TAGLN (Transgelin) in Sus scrofa

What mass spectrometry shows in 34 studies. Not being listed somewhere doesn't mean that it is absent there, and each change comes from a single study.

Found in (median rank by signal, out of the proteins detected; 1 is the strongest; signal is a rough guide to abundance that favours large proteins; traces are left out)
• artery: no. 9 of 2100 (1 study)
• lung: no. 23 of 4600 (1 study)
• lung lower lobe: no. 28 of 3200 (1 study)
• lung upper lobe: no. 35 of 2900 (1 study)
• lung: no. 77 of 4200 (2 studies)
• distal colon: no. 68 of 3200 (1 study)
• IPEC-J2 cells (Sus scrofa with Salmonella enterica): no. 66 of 2100 (1 study)
• endometrium: no. 120 of 5100 (1 study)
• anterior pituitary cells: no. 140 of 6400 (1 study)
• proximal colon: no. 110 of 3500 (1 study)
• small intestine submucosa: no. 70 of 1300 (1 study)
• IPEC-J2 cells: no. 93 of 2000 (1 study)
• duodenum: no. 170 of 3500 (1 study)
• breast: no. 150 of 2200 (1 study)
• right atrium: no. 290 of 5200 (1 study)
• granulosa cells: no. 230 of 3100 (1 study)
• left atrium: no. 340 of 5200 (1 study)
• airway leukocytes: no. 230 of 2400 (1 study)
• cecum: no. 300 of 3500 (1 study)
• longissimus dorsi muscle: no. 400 of 5100 (1 study)
• ileum: no. 330 of 3300 (1 study)
• left ventricle: no. 410 of 5000 (1 study)
• right ventricle: no. 430 of 5000 (1 study)
• heart: no. 240 of 1400 (1 study)
• jejunum: no. 410 of 3500 (1 study)
• stomach fundus: no. 350 of 2400 (1 study)
• heart: no. 360 of 2400 (1 study)
• skeletal muscle: no. 380 of 1900 (2 studies, 350 to 400)
• cerebral cortex: no. 600 of 4600 (1 study)
• vocal fold: no. 380 of 1600 (1 study)
• heart left ventricle: no. 480 of 2400 (2 studies, 380 to 570)
• stomach pylorus: no. 550 of 3000 (1 study)
• liver: no. 820 of 3700 (2 studies, 740 to 900)
• skeletal muscle: no. 420 of 780 (1 study)
• pancreas: no. 1200 of 6500 (2 studies, 890 to 1500)
• fermented sausage (Sus scrofa with Lactococcus lactis): no. 720 of 1900 (1 study)
• kidney: no. 980 of 3300 (1 study)
• blood plasma: no. 660 of 1000 (1 study)
• oocytes: no. 1200 of 1700 (1 study)
• caudate nucleus: no. 2400 of 5100 (1 study)
• pituitary gland: no. 2800 of 6400 (1 study)
• pancreatic ductal organoids: no. 4600 of 8300 (1 study)

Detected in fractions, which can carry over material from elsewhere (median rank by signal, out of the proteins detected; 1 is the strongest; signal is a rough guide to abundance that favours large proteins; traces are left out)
• artery, decellularized extracellular matrix: no. 17 of 2400 (1 study)
• stomach, decellularized extracellular matrix: no. 19 of 310 (1 study)
• stomach, extracellular matrix: no. 44 of 560 (1 study)
• small intestine, decellularized extracellular matrix: no. 35 of 320 (1 study)
• small intestine, extracellular matrix: no. 74 of 700 (1 study)
• gastric parietal cells, tubulovesicles: no. 190 of 2400 (1 study)
• gastric parietal cells, stimulation-associated vesicles: no. 200 of 2400 (1 study)
• kidney, cytosol: no. 430 of 1600 (1 study)

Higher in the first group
• blood plasma of female Yorkshire pigs depleted of abundant proteins, 36 h into the experiment; abdominal sepsis with early APRV vs sham laparotomy: 2.4x (n=4)